Cradd (Death domain-containing protein CRADD), Mus musculus [O88843]

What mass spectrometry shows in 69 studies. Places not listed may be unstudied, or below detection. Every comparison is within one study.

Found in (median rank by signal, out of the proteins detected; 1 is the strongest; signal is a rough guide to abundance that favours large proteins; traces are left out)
- quadriceps muscle — #1800 of 4200 (2 studies, 560 to 3000)
- tibialis anterior muscle — #1200 of 1900 (1 study)
- gastrocnemius muscle — #1900 of 3500 (2 studies, 1100 to 2700)
- rectus femoris muscle — #1800 of 2700 (1 study)
- aorta — #2400 of 4800 (1 study)
- immortalized bone marrow-derived macrophages — #2500 of 5100 (1 study)
- embryonic stem cells — #3100 of 7200 (5 studies, 820 to 5700)
- pluripotent stem cells — #3000 of 7000 (1 study)
- skeletal muscle — #2400 of 4200 (4 studies, 1700 to 5800)
- spinal cord stem cell cultures — #3200 of 7700 (1 study)
- soleus muscle — #2600 of 4700 (2 studies, 2500 to 2800)
- granulosa cells — #2200 of 3200 (1 study)
- spinal cord macrophages — #3800 of 8400 (1 study)
- liver — #3300 of 5700 (17 studies, middle half 2200 to 3800)
- γδT17 cells — #3500 of 6100 (1 study)
- heart — #3300 of 5500 (1 study)
- microglia — #3500 of 6100 (4 studies, 3300 to 4100)
- kidney — #3800 of 6800 (3 studies, 2800 to 5000)
- neural progenitor cells — #3800 of 6300 (1 study)
- pericytes — #3400 of 5000 (1 study)
- CD8+ T cells — #4100 of 6900 (5 studies, 2700 to 4900)
- sciatic nerve — #4100 of 6700 (2 studies, 3300 to 4800)
- bone marrow inflammatory monocytes — #4100 of 6700 (1 study)
- hypothalamus — #4000 of 6300 (3 studies, 2100 to 4200)
- ovary — #4800 of 7900 (1 study)
- BV-2 cells — #4900 of 8100 (1 study)
- glomerulus — #4400 of 6300 (1 study)
- peritoneal macrophages — #4600 of 6800 (1 study)
- spleen — #5200 of 8200 (2 studies, 5000 to 5400)
- B cells — #5000 of 7500 (1 study)
- stomach — #5300 of 7700 (1 study)
- intestine — #5500 of 8000 (1 study)
- glomeruli — #6700 of 9700 (1 study)

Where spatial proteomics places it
- cytoplasm — liver

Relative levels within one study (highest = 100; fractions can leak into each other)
- sciatic nerve 100, paw skin 50, dorsal spinal cord 48, dorsal root ganglion 23

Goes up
- anti-CD40 + IL-4 (40 h) vs naive — B cells purified from lymph nodes of adult C57BL/6 mice — 2.5-fold (n=3)
- anti-IgM + anti-CD40 + IL-4 (40 h) vs naive — B cells purified from lymph nodes of adult C57BL/6 mice — 1.6-fold (n=3)
- anti-IgM + IL-4 (40 h) vs naive — B cells purified from lymph nodes of adult C57BL/6 mice — 2-fold (n=3)
- NPLC0393 vs no NPLC0393, both with CCl4 — liver of male C57BL/6 mice — 2-fold (n=3)
- p62 T352A knock-in vs p62 wild type, both with hepatocyte Atg7 knockout — cytoplasmic fraction of livers from 3-month-old C57BL/6 mice — 4.9-fold
- HCC recurrence vs no recurrence — distant normal liver tissue of mice with hepatocellular carcinoma — 1.8-fold (n=7)

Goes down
- activated vs naive — primary B cells from mouse lymph nodes — 1.7-fold (n=3)
- LPS and IL-4 (24 h) vs naive — CD19+ B cells sorted from lymph nodes of adult C57BL/6 mice — 3.1-fold (n=3)
- TLR9 ligand added vs none, in wild-type B cells stimulated with anti-IgM and anti-CD40 — splenic CD23+ B cells from mice, purified and stimulated in vitro — 1.3-fold (n=4)
- TLR9 ligand added vs none, in Rock1 knockout B cells stimulated with anti-IgM and anti-CD40 — splenic CD23+ B cells from mice, purified and stimulated in vitro — 1.3-fold (n=4)
- anti-IgM (40 h) vs naive — B cells purified from lymph nodes of adult C57BL/6 mice — 1.8-fold (n=3)
- CD3/CD28 activation for 24 h vs non-stimulated, empty vector — primary CD4+ T cells from mice transduced with an empty vector — 1.6-fold (n=4)
- 48 h of epiblast-like cell induction vs untreated — mouse embryonic stem cells (E14TG2a) differentiated towards epiblast-like cells — 1.9-fold (n=4)
- 72 h of epiblast-like cell induction vs untreated — mouse embryonic stem cells (E14TG2a) differentiated towards epiblast-like cells — 2.7-fold (n=4)
- epiblast-like cells (48 h differentiation) vs naive embryonic stem cells, both wild type — epiblast-like cells differentiated for 48 h from mouse J1 embryonic stem cells vs naive mouse J1 embryonic stem cells cultured in 2i/LIF — 2.2-fold (n=3)
- hepatocyte-specific Atg7 knockout vs control — cytoplasmic fraction of livers from 3-month-old C57BL/6 mice — 5.2-fold
- APP NL-G-F knock-in vs wild type, 12 months old — CD11b-positive microglia isolated from cerebrum of mice — 1.6-fold (n=3)
- Pkp2 conditional knockout vs control — right ventricle of mice — 1.3-fold (n=5)
- hypoxia vs normoxia, wild type — murine T cells — 1.8-fold (n=4)

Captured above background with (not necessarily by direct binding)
- Homer1 intrabody-TurboID vs control TurboID — biotinylated proteins captured from hippocampal CA1 pyramidal neurons of mice — quantified only in Homer1-TurboID (n=4)
- BIN1 isoform 1-TurboID vs cytosolic TurboID proximity labeling — streptavidin pull-downs of TurboID-biotinylated proteins from hippocampus-cortex of adult C57BL/6J mice expressing TurboID in neurons after 5 days of biotin in drinking water — 2.1-fold (n=9)

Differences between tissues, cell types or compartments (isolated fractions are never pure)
- lung vs liver, ZT7 — Mus musculus nuclear extract — 2.3-fold lower (n=3)
- lung vs liver, ZT10 — Mus musculus nuclear extract — 3.6-fold lower (n=3)